Macaca mulatta Serine peptidase inhibitor, Kunitz type 1 (SPINT1)

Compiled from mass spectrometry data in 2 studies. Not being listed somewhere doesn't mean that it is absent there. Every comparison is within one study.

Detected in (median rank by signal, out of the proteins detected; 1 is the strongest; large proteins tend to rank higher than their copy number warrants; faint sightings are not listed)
  seminal plasma | no. 410 of 1600 (1 study)

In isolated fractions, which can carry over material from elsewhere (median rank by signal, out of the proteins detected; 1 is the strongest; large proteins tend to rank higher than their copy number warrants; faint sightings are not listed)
  amniotic fluid, depleted of abundant proteins | no. 250 of 1300 (1 study)

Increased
  gestation day 135 vs day 85 [albumin-depleted amniotic fluid from pregnant rhesus macaques]: 1.4x (n=7)